Secernin 3 (Scrn3), Rattus norvegicus

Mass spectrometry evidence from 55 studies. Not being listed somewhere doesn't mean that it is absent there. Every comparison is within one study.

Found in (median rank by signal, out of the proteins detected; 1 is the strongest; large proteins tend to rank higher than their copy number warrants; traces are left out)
heart; rank 1100 of 4200 (9 studies, middle half 1000 to 1300)
kidney; rank 1800 of 7300 (3 studies, 1600 to 2600)
trigeminal ganglion; rank 1700 of 4800 (1 study)
medial amygdala; rank 1700 of 4500 (1 study)
cerebellar white matter; rank 1800 of 4900 (1 study)
skeletal muscle; rank 1500 of 3400 (1 study)
cerebellum molecular layer; rank 1900 of 5100 (1 study)
heart left ventricle; rank 1600 of 3300 (4 studies, 920 to 1900)
hippocampus; rank 1900 of 4800 (7 studies, 1100 to 2300)
liver; rank 1800 of 3900 (6 studies, 800 to 2400)
left ventricle; rank 2100 of 5400 (1 study)
lung; rank 2500 of 7600 (2 studies, 2100 to 2900)
RCS cells; rank 1700 of 3400 (1 study)
spinal cord; rank 2400 of 6700 (2 studies, 2000 to 2900)
cardiomyocytes; rank 1700 of 3000 (1 study)
neurointermediate lobe of pituitary; rank 2800 of 7400 (2 studies, 2600 to 2900)
submandibular gland; rank 2200 of 4700 (1 study)
right ventricle; rank 2400 of 5300 (1 study)
heart primordium; rank 2900 of 7200 (1 study)
cultured neuronal cells; rank 2700 of 6300 (1 study)
brain; rank 2200 of 3900 (3 studies, 1900 to 2600)
primitive heart tube; rank 3100 of 7100 (1 study)
right atrium; rank 2800 of 5700 (1 study)
kidney tubules; rank 3000 of 5900 (1 study)
oligodendrocyte precursor cells; rank 2300 of 3400 (1 study)
medial prefrontal cortex; rank 2700 of 4500 (1 study)
left atrium; rank 3100 of 5600 (1 study)
astrocytes; rank 2500 of 3700 (1 study)
atrial cardiomyocytes; rank 3000 of 4400 (1 study)
frontal cortex; rank 3600 of 5800 (2 studies, 2600 to 4600)
INS-1E cells; rank 4800 of 10000 (1 study)
bone marrow mesenchymal stromal cells; rank 4500 of 7300 (1 study)
glomerulus; rank 4100 of 6200 (1 study)
NR8383 cells; rank 4200 of 6000 (1 study)

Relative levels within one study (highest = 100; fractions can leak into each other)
skeletal muscle 100, kidney 49, lung 39, testis 18
fractions of INS-1E cells: cytoplasm 100, whole 29, nucleus 5, membranes 3

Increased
membrane-enriched fraction of rat L6 myoblast cell line differentiated into myotubes; 7-day myotubes vs undifferentiated myoblasts: 1.5x (n=3)

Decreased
neonatal rat ventricular myocytes in culture; Tbx18 transduction vs GFP transduction: 1.3x (n=5)

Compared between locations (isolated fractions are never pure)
Rattus norvegicus; cardiac fibroblasts vs cardiomyocytes: 2x lower (n=3)
Rattus norvegicus INS-1E cells; cytoplasm vs total lysate: 2.6x higher (n=3)
Rattus norvegicus INS-1E cells; membrane fraction vs total lysate: 13x lower (n=3)
Rattus norvegicus INS-1E cells; nucleus vs total lysate: 5.6x lower (n=3)
heart tissue of rats; left atrium vs left ventricle: 2x lower (n=3)
Rattus norvegicus; leg muscle vs kidney: 2.2x higher (n=4)
Rattus norvegicus; testis vs kidney: 2.6x lower (n=4)